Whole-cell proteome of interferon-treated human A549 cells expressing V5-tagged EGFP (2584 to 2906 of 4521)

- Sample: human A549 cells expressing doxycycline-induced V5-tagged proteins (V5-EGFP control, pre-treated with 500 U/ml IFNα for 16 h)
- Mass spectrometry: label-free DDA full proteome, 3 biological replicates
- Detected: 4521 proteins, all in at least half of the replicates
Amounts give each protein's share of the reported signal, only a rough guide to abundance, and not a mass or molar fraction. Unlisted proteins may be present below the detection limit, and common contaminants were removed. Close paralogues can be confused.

- SEH1L Nucleoporin SEH1 [Q96EE3]; 38 ppm
- WDR55 WD repeat-containing protein 55 [Q9H6Y2]; 38 ppm
- BUD23 18S rRNA (guanine-N(7))-methyltransferase [O43709]; 38 ppm
- RIMOC1 RAB7A-interacting MON1-CCZ1 complex subunit 1 [A6NDU8]; 38 ppm
- CHCHD6 MICOS complex subunit MIC25 [Q9BRQ6]; 38 ppm
- NECTIN2 Nectin-2 [Q92692]; 38 ppm
- CD47 Leukocyte surface antigen CD47 [Q08722]; 38 ppm, found in 2 of 3
- BRI3BP BRI3-binding protein [Q8WY22]; 38 ppm
- KLC2 Kinesin light chain 2 [Q9H0B6]; 38 ppm
- ARSL Arylsulfatase L [P51690]; 38 ppm
- WDR74 WD repeat-containing protein 74 [Q6RFH5]; 38 ppm
- SMARCB1 SWI/SNF-related matrix-associated actin-dependent regulator of chromatin subfamily B member 1 [Q12824]; 38 ppm
- TMX4 Thioredoxin-related transmembrane protein 4 [Q9H1E5]; 38 ppm
- CEBPB CCAAT/enhancer-binding protein beta [P17676]; 38 ppm
- NOP53 Ribosome biogenesis protein NOP53 [Q9NZM5]; 38 ppm
- CNPY3 Protein canopy homolog 3 [Q9BT09]; 38 ppm
- MED1 Mediator of RNA polymerase II transcription subunit 1 [Q15648]; 38 ppm
- SDHC Succinate dehydrogenase cytochrome b560 subunit, mitochondrial [Q99643]; 38 ppm, found in 2 of 3
- CORO7 Coronin-7 [P57737]; 38 ppm
- HLA-H Putative HLA class I histocompatibility antigen, alpha chain H [P01893]; 38 ppm
- PLD3 5'-3' exonuclease PLD3 [Q8IV08]; 38 ppm
- FBXO22 F-box only protein 22 [Q8NEZ5]; 38 ppm
- BMS1 Ribosome biogenesis protein BMS1 homolog [Q14692]; 38 ppm
- MGLL Monoglyceride lipase [Q99685]; 38 ppm
- DDX60 Probable ATP-dependent RNA helicase DDX60 [Q8IY21]; 37 ppm
- HIP1 Huntingtin-interacting protein 1 [O00291]; 37 ppm
- METTL1 tRNA (guanine-N(7)-)-methyltransferase [Q9UBP6]; 37 ppm
- SAMD9 Sterile alpha motif domain-containing protein 9 [Q5K651]; 37 ppm
- STRN4 Striatin-4 [Q9NRL3]; 37 ppm
- NUP58 Nucleoporin p58/p45 [Q9BVL2]; 37 ppm
- FUNDC2 FUN14 domain-containing protein 2 [Q9BWH2]; 37 ppm
- EXOSC5 Exosome complex component RRP46 [Q9NQT4]; 37 ppm
- RUFY1 RUN and FYVE domain-containing protein 1 [Q96T51]; 37 ppm
- TSSC4 U5 small nuclear ribonucleoprotein TSSC4 [Q9Y5U2]; 37 ppm
- HELLS Lymphoid-specific helicase [Q9NRZ9]; 37 ppm
- SLC67A1 Solute carrier family 67 member A1 [Q96BI1]; 37 ppm
- FXR2 RNA-binding protein FXR2 [P51116]; 37 ppm
- ECI2 Enoyl-CoA delta isomerase 2 [O75521]; 37 ppm
- RBM27 RNA-binding protein 27 [Q9P2N5]; 37 ppm
- CEP170 Centrosomal protein of 170 kDa [Q5SW79]; 37 ppm
- GATAD2A Transcriptional repressor p66-alpha [Q86YP4]; 37 ppm
- MRPS24 Small ribosomal subunit protein uS3m [Q96EL2]; 37 ppm
- CCDC9 Coiled-coil domain-containing protein 9 [Q9Y3X0]; 37 ppm
- MAK16 Protein MAK16 homolog [Q9BXY0]; 37 ppm
- RAD21 Double-strand-break repair protein rad21 homolog [O60216]; 37 ppm
- PEG10 Retrotransposon-derived protein PEG10 [Q86TG7]; 37 ppm
- SEC24B Protein transport protein Sec24B [O95487]; 37 ppm
- SAP30BP SAP30-binding protein [Q9UHR5]; 37 ppm
- GTF2E1 General transcription factor IIE subunit 1 [P29083]; 37 ppm
- AGMAT Guanidino acid hydrolase, mitochondrial [Q9BSE5]; 37 ppm
- AP2S1 AP-2 complex subunit sigma [P53680]; 37 ppm
- MT-ND5 NADH-ubiquinone oxidoreductase chain 5 [P03915]; 37 ppm
- RDH10 Retinol dehydrogenase 10 [Q8IZV5]; 37 ppm
- PRNP Major prion protein [P04156]; 37 ppm
- UBA3 NEDD8-activating enzyme E1 catalytic subunit [Q8TBC4]; 37 ppm
- TOR1B Torsin-1B [O14657]; 37 ppm
- CDK11B Cyclin-dependent kinase 11B [P21127]; 37 ppm
- KIFC3 Kinesin-like protein KIFC3 [Q9BVG8]; 37 ppm
- TGOLN2 Trans-Golgi network integral membrane protein 2 [O43493]; 36 ppm
- GALNT1 Polypeptide N-acetylgalactosaminyltransferase 1 [Q10472]; 36 ppm
- EXOSC9 Exosome complex component RRP45 [Q06265]; 36 ppm
- HERC5 E3 ISG15--protein ligase HERC5 [Q9UII4]; 36 ppm
- TSC22D1 TSC22 domain family protein 1 [Q15714]; 36 ppm
- GNL2 Nucleolar GTP-binding protein 2 [Q13823]; 36 ppm
- DUSP12 Dual specificity protein phosphatase 12 [Q9UNI6]; 36 ppm
- TRADD Tumor necrosis factor receptor type 1-associated DEATH domain protein [Q15628]; 36 ppm
- MRPL28 Large ribosomal subunit protein bL28m [Q13084]; 36 ppm, found in 2 of 3
- CMPK2 UMP-CMP kinase 2, mitochondrial [Q5EBM0]; 36 ppm
- FAF1 FAS-associated factor 1 [Q9UNN5]; 36 ppm
- PARD3 Partitioning defective 3 homolog [Q8TEW0]; 36 ppm
- PRKCA Protein kinase C alpha type [P17252]; 36 ppm
- CMAS N-acylneuraminate cytidylyltransferase [Q8NFW8]; 36 ppm
- NUP153 Nuclear pore complex protein Nup153 [P49790]; 36 ppm
- ASF1A Histone chaperone ASF1A [Q9Y294]; 36 ppm
- CCDC22 Coiled-coil domain-containing protein 22 [O60826]; 36 ppm
- IKBKG NF-kappa-B essential modulator [Q9Y6K9]; 36 ppm
- TUBGCP2 Gamma-tubulin complex component 2 [Q9BSJ2]; 36 ppm
- CYSTM1 Cysteine-rich and transmembrane domain-containing protein 1 [Q9H1C7]; 36 ppm
- HDAC2 Histone deacetylase 2 [Q92769]; 36 ppm
- AAAS Aladin [Q9NRG9]; 36 ppm
- TCP11L1 T-complex protein 11-like protein 1 [Q9NUJ3]; 36 ppm
- PRIM1 DNA primase small subunit [P49642]; 35 ppm
- NDUFB5 NADH dehydrogenase [ubiquinone] 1 beta subcomplex subunit 5, mitochondrial [O43674]; 35 ppm, found in 2 of 3
- ACY1 Aminoacylase-1 [Q03154]; 35 ppm
- MIA3 Transport and Golgi organization protein 1 homolog [Q5JRA6]; 35 ppm
- RNASEH2A Ribonuclease H2 subunit A [O75792]; 35 ppm
- YARS2 Tyrosine--tRNA ligase, mitochondrial [Q9Y2Z4]; 35 ppm
- MRPS10 Small ribosomal subunit protein uS10m [P82664]; 35 ppm
- LYPLAL1 Lysophospholipase-like protein 1 [Q5VWZ2]; 35 ppm
- DCTD Deoxycytidylate deaminase [P32321]; 35 ppm
- TMEM30A Cell cycle control protein 50A [Q9NV96]; 35 ppm
- SEC24A Protein transport protein Sec24A [O95486]; 35 ppm
- TMEM179B Transmembrane protein 179B [Q7Z7N9]; 35 ppm, found in 2 of 3
- CPD Carboxypeptidase D [O75976]; 35 ppm
- CDC42BPB Serine/threonine-protein kinase MRCK beta [Q9Y5S2]; 35 ppm
- BRCC3 Lys-63-specific deubiquitinase BRCC36 [P46736]; 35 ppm
- TFPI2 Tissue factor pathway inhibitor 2 [P48307]; 35 ppm
- AP3M1 AP-3 complex subunit mu-1 [Q9Y2T2]; 35 ppm
- EXOC7 Exocyst complex component 7 [Q9UPT5]; 35 ppm
- SEPTIN6 Septin-6 [Q14141]; 35 ppm
- MBD3 Methyl-CpG-binding domain protein 3 [O95983]; 35 ppm
- EPS8 Epidermal growth factor receptor kinase substrate 8 [Q12929]; 35 ppm
- SPART Spartin [Q8N0X7]; 35 ppm
- RBM47 RNA-binding protein 47 [A0AV96]; 35 ppm
- PDHX Pyruvate dehydrogenase protein X component, mitochondrial [O00330]; 35 ppm
- PYCR2 Pyrroline-5-carboxylate reductase 2 [Q96C36]; 35 ppm
- PFKL ATP-dependent 6-phosphofructokinase, liver type [P17858]; 35 ppm
- ADD1 Alpha-adducin [P35611]; 35 ppm
- MRPL40 Large ribosomal subunit protein mL40 [Q9NQ50]; 35 ppm
- ARL2BP ADP-ribosylation factor-like protein 2-binding protein [Q9Y2Y0]; 35 ppm
- OS9 Protein OS-9 [Q13438]; 35 ppm
- KPNA6 Importin subunit alpha-7 [O60684]; 35 ppm
- DDB2 DNA damage-binding protein 2 [Q92466]; 35 ppm
- SMARCD2 SWI/SNF-related matrix-associated actin-dependent regulator of chromatin subfamily D member 2 [Q92925]; 35 ppm
- RIC8A Chaperone Ric-8A [Q9NPQ8]; 35 ppm
- CWC15 Spliceosome-associated protein CWC15 homolog [Q9P013]; 35 ppm
- MAPKAPK3 MAP kinase-activated protein kinase 3 [Q16644]; 35 ppm
- UGT1A6 UDP-glucuronosyltransferase 1A6 [P19224]; 35 ppm
- ARHGAP12 Rho GTPase-activating protein 12 [Q8IWW6]; 35 ppm
- BACC1 BPTF-associated chromatin complex component 1 [Q8IXM2]; 34 ppm
- ARIH1 E3 ubiquitin-protein ligase ARIH1 [Q9Y4X5]; 34 ppm
- UBASH3B Ubiquitin-associated and SH3 domain-containing protein B [Q8TF42]; 34 ppm
- THEM6 Protein THEM6 [Q8WUY1]; 34 ppm
- GOLPH3 Golgi phosphoprotein 3 [Q9H4A6]; 34 ppm
- ESF1 ESF1 homolog [Q9H501]; 34 ppm
- NELFB Negative elongation factor B [Q8WX92]; 34 ppm
- MRPL55 Large ribosomal subunit protein mL55 [Q7Z7F7]; 34 ppm
- MUC5B Mucin-5B [Q9HC84]; 34 ppm
- HBS1L HBS1-like protein [Q9Y450]; 34 ppm
- WDHD1 WD repeat and HMG-box DNA-binding protein 1 [O75717]; 34 ppm
- NEK7 Serine/threonine-protein kinase Nek7 [Q8TDX7]; 34 ppm
- CCDC25 Coiled-coil domain-containing protein 25 [Q86WR0]; 34 ppm
- RBPMS RNA-binding protein with multiple splicing [Q93062]; 34 ppm
- CIAO2A Cytosolic iron-sulfur assembly component 2A [Q9H5X1]; 34 ppm
- TIMM23/TIMM23B Mitochondrial import inner membrane translocase subunit Tim23 [O14925]; 34 ppm
- CENPV Centromere protein V [Q7Z7K6]; 34 ppm
- NELFA Negative elongation factor A [Q9H3P2]; 34 ppm
- HACD2 Very-long-chain (3R)-3-hydroxyacyl-CoA dehydratase 2 [Q6Y1H2]; 34 ppm, found in 2 of 3
- NGDN Neuroguidin [Q8NEJ9]; 34 ppm
- ACTR1B Beta-centractin [P42025]; 34 ppm
- PUS7 Pseudouridylate synthase 7 homolog [Q96PZ0]; 34 ppm
- PRIM2 DNA primase large subunit [P49643]; 34 ppm
- CSTF3 Cleavage stimulation factor subunit 3 [Q12996]; 34 ppm
- NCOA5 Nuclear receptor coactivator 5 [Q9HCD5]; 34 ppm
- LAMA5 Laminin subunit alpha-5 [O15230]; 34 ppm
- TATDN1 Deoxyribonuclease TATDN1 [Q6P1N9]; 34 ppm
- MRPL23 Large ribosomal subunit protein uL23m [Q16540]; 34 ppm
- VAC14 Protein VAC14 homolog [Q08AM6]; 34 ppm
- CTR9 RNA polymerase-associated protein CTR9 homolog [Q6PD62]; 34 ppm
- PURB Transcriptional regulator protein Pur-beta [Q96QR8]; 34 ppm
- TMEM164 Transmembrane protein 164 [Q5U3C3]; 34 ppm
- ANAPC2 Anaphase-promoting complex subunit 2 [Q9UJX6]; 34 ppm
- THOC5 THO complex subunit 5 [Q13769]; 34 ppm
- TIMMDC1 Complex I assembly factor TIMMDC1, mitochondrial [Q9NPL8]; 34 ppm
- SP110 Sp110 nuclear body protein [Q9HB58]; 34 ppm
- SMAP1 Stromal membrane-associated protein 1 [Q8IYB5]; 33 ppm
- UBE2B Ubiquitin-conjugating enzyme E2 B [P63146]; 33 ppm
- VMP1 Vacuole membrane protein 1 [Q96GC9]; 33 ppm, found in 2 of 3
- CLN6 Ceroid-lipofuscinosis neuronal protein 6 [Q9NWW5]; 33 ppm
- CTPS2 CTP synthase 2 [Q9NRF8]; 33 ppm
- RBFOX2/RBFOX1 RNA binding protein fox-1 homolog 2 [O43251]; 33 ppm
- HDGFL3 Hepatoma-derived growth factor-related protein 3 [Q9Y3E1]; 33 ppm
- RBM12B RNA-binding protein 12B [Q8IXT5]; 33 ppm
- CASP3 Caspase-3 [P42574]; 33 ppm
- PHKA1 Phosphorylase b kinase regulatory subunit alpha, skeletal muscle isoform [P46020]; 33 ppm, found in 2 of 3
- ANKLE2 Ankyrin repeat and LEM domain-containing protein 2 [Q86XL3]; 33 ppm
- TTC4 Tetratricopeptide repeat protein 4 [O95801]; 33 ppm
- RHOF Rho-related GTP-binding protein RhoF [Q9HBH0]; 33 ppm
- ANLN Anillin [Q9NQW6]; 33 ppm
- FASTKD2 FAST kinase domain-containing protein 2, mitochondrial [Q9NYY8]; 33 ppm
- CCDC93 Coiled-coil domain-containing protein 93 [Q567U6]; 33 ppm
- PRMT3 Protein arginine N-methyltransferase 3 [O60678]; 33 ppm
- CAV2 Caveolin-2 [P51636]; 33 ppm, found in 2 of 3
- IQGAP2 Ras GTPase-activating-like protein IQGAP2 [Q13576]; 33 ppm
- SNF8 Vacuolar-sorting protein SNF8 [Q96H20]; 33 ppm
- CA2 Carbonic anhydrase 2 [P00918]; 33 ppm
- YAP1 Transcriptional coactivator YAP1 [P46937]; 33 ppm
- GPHN Gephyrin [Q9NQX3]; 33 ppm
- FTO Alpha-ketoglutarate-dependent dioxygenase FTO [Q9C0B1]; 33 ppm
- FANCI Fanconi anemia group I protein [Q9NVI1]; 33 ppm
- FAM91A1 Protein FAM91A1 [Q658Y4]; 33 ppm
- CAP2 Adenylyl cyclase-associated protein 2 [P40123]; 33 ppm
- AP1S1 AP-1 complex subunit sigma-1A [P61966]; 33 ppm
- TMBIM6 Bax inhibitor 1 [P55061]; 33 ppm
- DNAJC1 DnaJ homolog subfamily C member 1 [Q96KC8]; 33 ppm
- BICC1 Protein bicaudal C homolog 1 [Q9H694]; 33 ppm
- PTER N-acetyltaurine hydrolase [Q96BW5]; 33 ppm
- KDM3B Lysine-specific demethylase 3B [Q7LBC6]; 33 ppm
- XRCC1 DNA repair protein XRCC1 [P18887]; 33 ppm
- HEBP2 Heme-binding protein 2 [Q9Y5Z4]; 33 ppm
- VPS25 Vacuolar protein-sorting-associated protein 25 [Q9BRG1]; 33 ppm
- EPS15L1 Epidermal growth factor receptor substrate 15-like 1 [Q9UBC2]; 33 ppm
- FAM83H Protein FAM83H [Q6ZRV2]; 33 ppm
- PRKAB1 5'-AMP-activated protein kinase subunit beta-1 [Q9Y478]; 33 ppm
- CASP7 Caspase-7 [P55210]; 32 ppm
- WASL Actin nucleation-promoting factor WASL [O00401]; 32 ppm
- UFL1 E3 UFM1-protein ligase 1 [O94874]; 32 ppm
- SCCPDH Saccharopine dehydrogenase-like oxidoreductase [Q8NBX0]; 32 ppm
- PSMG1 Proteasome assembly chaperone 1 [O95456]; 32 ppm
- ZNF512 Zinc finger protein 512 [Q96ME7]; 32 ppm
- RCL1 RNA 3'-terminal phosphate cyclase-like protein [Q9Y2P8]; 32 ppm
- GABARAPL2 Gamma-aminobutyric acid receptor-associated protein-like 2 [P60520]; 32 ppm
- APP Amyloid-beta precursor protein [P05067]; 32 ppm
- ITPK1 Inositol-tetrakisphosphate 1-kinase [Q13572]; 32 ppm
- PPP2R5D Serine/threonine-protein phosphatase 2A 56 kDa regulatory subunit delta isoform [Q14738]; 32 ppm
- ATP13A1 Endoplasmic reticulum transmembrane helix translocase [Q9HD20]; 32 ppm
- MRPL15 Large ribosomal subunit protein uL15m [Q9P015]; 32 ppm
- CHRAC1 Chromatin accessibility complex protein 1 [Q9NRG0]; 32 ppm
- ZNF706 Zinc finger protein 706 [Q9Y5V0]; 32 ppm
- SIGMAR1 Sigma non-opioid intracellular receptor 1 [Q99720]; 32 ppm
- STXBP2 Syntaxin-binding protein 2 [Q15833]; 32 ppm
- VPS53 Vacuolar protein sorting-associated protein 53 homolog [Q5VIR6]; 32 ppm
- CIP2A Protein CIP2A [Q8TCG1]; 32 ppm
- YME1L1 ATP-dependent zinc metalloprotease YME1L1 [Q96TA2]; 32 ppm
- ECHDC1 Ethylmalonyl-CoA decarboxylase [Q9NTX5]; 32 ppm
- RCOR1 REST corepressor 1 [Q9UKL0]; 32 ppm
- PRP4K Serine/threonine-protein kinase PRP4 homolog [Q13523]; 32 ppm
- ITGA2 Integrin alpha-2 [P17301]; 32 ppm
- GPATCH4 G patch domain-containing protein 4 [Q5T3I0]; 32 ppm
- ARHGAP17 Rho GTPase-activating protein 17 [Q68EM7]; 32 ppm
- MYEF2 Myelin expression factor 2 [Q9P2K5]; 32 ppm
- MRPL21 Large ribosomal subunit protein bL21m [Q7Z2W9]; 32 ppm
- PRCC Proline-rich protein PRCC [Q92733]; 32 ppm
- GLYR1 Cytokine-like nuclear factor N-PAC [Q49A26]; 32 ppm
- ETNK1 Ethanolamine kinase 1 [Q9HBU6]; 32 ppm
- BABAM1 BRISC and BRCA1-A complex member 1 [Q9NWV8]; 32 ppm
- ZC3HC1 Zinc finger C3HC-type protein 1 [Q86WB0]; 31 ppm
- SNX17 Sorting nexin-17 [Q15036]; 31 ppm
- IMP4 U3 small nucleolar ribonucleoprotein protein IMP4 [Q96G21]; 31 ppm
- RAB3GAP2 Rab3 GTPase-activating protein non-catalytic subunit [Q9H2M9]; 31 ppm
- GATD1 Glutamine amidotransferase-like class 1 domain-containing protein 1 [Q8NB37]; 31 ppm
- MRPL58 Large ribosomal subunit protein mL62 [Q14197]; 31 ppm
- RAB5B Ras-related protein Rab-5B [P61020]; 31 ppm
- WBP2 WW domain-binding protein 2 [Q969T9]; 31 ppm
- RBM34 RNA-binding protein 34 [P42696]; 31 ppm
- STX7 Syntaxin-7 [O15400]; 31 ppm
- SHC1 SHC-transforming protein 1 [P29353]; 31 ppm
- IRF2BP1 Interferon regulatory factor 2-binding protein 1 [Q8IU81]; 31 ppm
- NDUFS7 NADH dehydrogenase [ubiquinone] iron-sulfur protein 7, mitochondrial [O75251]; 31 ppm
- SREK1 Splicing regulatory glutamine/lysine-rich protein 1 [Q8WXA9]; 31 ppm
- CTSZ Cathepsin Z [Q9UBR2]; 31 ppm, found in 2 of 3
- TXLNG Gamma-taxilin [Q9NUQ3]; 31 ppm
- MYO5A Unconventional myosin-Va [Q9Y4I1]; 31 ppm
- PIGK GPI-anchor transamidase [Q92643]; 31 ppm
- PM20D2 Xaa-Arg dipeptidase [Q8IYS1]; 31 ppm
- SEC24D Protein transport protein Sec24D [O94855]; 31 ppm
- POLD3 DNA polymerase delta subunit 3 [Q15054]; 31 ppm
- WDR44 WD repeat-containing protein 44 [Q5JSH3]; 31 ppm
- MRPS5 Small ribosomal subunit protein uS5m [P82675]; 31 ppm
- MTERF4 Transcription termination factor 4, mitochondrial [Q7Z6M4]; 31 ppm
- WASHC5 WASH complex subunit 5 [Q12768]; 31 ppm
- EIF2B5 Translation initiation factor eIF2B subunit epsilon [Q13144]; 31 ppm
- CLCC1 Chloride channel CLIC-like protein 1 [Q96S66]; 31 ppm
- YTHDC1 YTH domain-containing protein 1 [Q96MU7]; 31 ppm
- EXOC5 Exocyst complex component 5 [O00471]; 31 ppm
- FKBP15 FK506-binding protein 15 [Q5T1M5]; 31 ppm
- MRPL34 Large ribosomal subunit protein bL34m [Q9BQ48]; 31 ppm
- PPAN Suppressor of SWI4 1 homolog [Q9NQ55]; 31 ppm
- BLOC1S2 Biogenesis of lysosome-related organelles complex 1 subunit 2 [Q6QNY1]; 31 ppm
- ACAD9 Complex I assembly factor ACAD9, mitochondrial [Q9H845]; 31 ppm
- PTPN23 Tyrosine-protein phosphatase non-receptor type 23 [Q9H3S7]; 31 ppm
- ATP6V0A1 V-type proton ATPase 116 kDa subunit a 1 [Q93050]; 31 ppm
- GOLGA2 Golgin subfamily A member 2 [Q08379]; 31 ppm
- CGGBP1 CGG triplet repeat-binding protein 1 [Q9UFW8]; 31 ppm
- CPSF3 Cleavage and polyadenylation specificity factor subunit 3 [Q9UKF6]; 31 ppm
- MRFAP1 MORF4 family-associated protein 1 [Q9Y605]; 31 ppm
- YBEY Endoribonuclease YbeY [P58557]; 31 ppm
- YTHDF1 YTH domain-containing family protein 1 [Q9BYJ9]; 31 ppm
- NNT NAD(P) transhydrogenase, mitochondrial [Q13423]; 31 ppm
- LDAH Lipid droplet-associated hydrolase [Q9H6V9]; 31 ppm
- MASTL Serine/threonine-protein kinase greatwall [Q96GX5]; 31 ppm
- MICU1 Calcium uptake protein 1, mitochondrial [Q9BPX6]; 31 ppm
- RIF1 Telomere-associated protein RIF1 [Q5UIP0]; 31 ppm
- IFT27 Intraflagellar transport protein 27 homolog [Q9BW83]; 31 ppm
- RP2 Protein XRP2 [O75695]; 31 ppm
- ZFP91 E3 ubiquitin-protein ligase ZFP91 [Q96JP5]; 31 ppm
- WDR4 tRNA (guanine-N(7)-)-methyltransferase non-catalytic subunit WDR4 [P57081]; 31 ppm
- SNAP29 Synaptosomal-associated protein 29 [O95721]; 31 ppm
- GTF3C5 General transcription factor 3C polypeptide 5 [Q9Y5Q8]; 31 ppm
- TM9SF4 Transmembrane 9 superfamily member 4 [Q92544]; 31 ppm
- GLTP Glycolipid transfer protein [Q9NZD2]; 30 ppm
- NUDT9 ADP-ribose pyrophosphatase, mitochondrial [Q9BW91]; 30 ppm
- UNC13D Protein unc-13 homolog D [Q70J99]; 30 ppm
- CERT1 Ceramide transfer protein [Q9Y5P4]; 30 ppm
- DDAH2 Putative hydrolase DDAH2 [O95865]; 30 ppm
- NUMB Protein numb homolog [P49757]; 30 ppm
- AQR RNA helicase aquarius [O60306]; 30 ppm
- COMMD4 COMM domain-containing protein 4 [Q9H0A8]; 30 ppm, found in 2 of 3
- TRIP11 Thyroid receptor-interacting protein 11 [Q15643]; 30 ppm
- LAMC1 Laminin subunit gamma-1 [P11047]; 30 ppm
- TMUB1 Transmembrane and ubiquitin-like domain-containing protein 1 [Q9BVT8]; 30 ppm
- PPP1R2/PPP1R2B Protein phosphatase inhibitor 2 [P41236]; 30 ppm, found in 2 of 3
- ERC1 ELKS/Rab6-interacting/CAST family member 1 [Q8IUD2]; 30 ppm
- CSK Tyrosine-protein kinase CSK [P41240]; 30 ppm
- PHAX Phosphorylated adapter RNA export protein [Q9H814]; 30 ppm
- PINX1 PIN2/TERF1-interacting telomerase inhibitor 1 [Q96BK5]; 30 ppm
- RPF1 Ribosome production factor 1 [Q9H9Y2]; 30 ppm
- MMGT1 ER membrane protein complex subunit 5 [Q8N4V1]; 30 ppm, found in 2 of 3
- RASSF2 Ras association domain-containing protein 2 [P50749]; 30 ppm
- RABL6 Rab-like protein 6 [Q3YEC7]; 30 ppm
- GPD1L Glycerol-3-phosphate dehydrogenase 1-like protein [Q8N335]; 30 ppm, found in 2 of 3
- GNL3L Guanine nucleotide-binding protein-like 3-like protein [Q9NVN8]; 30 ppm
- NDE1 Nuclear distribution protein nudE homolog 1 [Q9NXR1]; 30 ppm, found in 2 of 3
- NCOR2 Nuclear receptor corepressor 2 [Q9Y618]; 30 ppm
- MOV10 Helicase MOV-10 [Q9HCE1]; 30 ppm
- SETD3 Actin-histidine N-methyltransferase [Q86TU7]; 30 ppm
- NEMF Ribosome quality control complex subunit NEMF [O60524]; 30 ppm
- TRMT1L tRNA (guanine(27)-N(2))-dimethyltransferase [Q7Z2T5]; 30 ppm
- RAB8B Ras-related protein Rab-8B [Q92930]; 30 ppm
- OPTN Optineurin [Q96CV9]; 30 ppm
- SLC25A22 Mitochondrial glutamate carrier 1 [Q9H936]; 30 ppm
- DNTTIP2 Deoxynucleotidyltransferase terminal-interacting protein 2 [Q5QJE6]; 30 ppm
- DNAJC3 DnaJ homolog subfamily C member 3 [Q13217]; 30 ppm
- TMEM106B Transmembrane protein 106B [Q9NUM4]; 30 ppm
- THOC7 THO complex subunit 7 [Q6I9Y2]; 30 ppm
- WASH3P/WASH2P/WASHC1 Putative WAS protein family homolog 3 [C4AMC7]; 30 ppm
- ZWILCH Protein zwilch homolog [Q9H900]; 30 ppm
- AGPAT5 1-acyl-sn-glycerol-3-phosphate acyltransferase epsilon [Q9NUQ2]; 30 ppm
- MRPS17 Small ribosomal subunit protein uS17m [Q9Y2R5]; 30 ppm
- SMG9 Nonsense-mediated mRNA decay factor SMG9 [Q9H0W8]; 30 ppm
- ZCCHC8 Zinc finger CCHC domain-containing protein 8 [Q6NZY4]; 30 ppm
- USP8 Ubiquitin carboxyl-terminal hydrolase 8 [P40818]; 30 ppm
- TASOR Protein TASOR [Q9UK61]; 30 ppm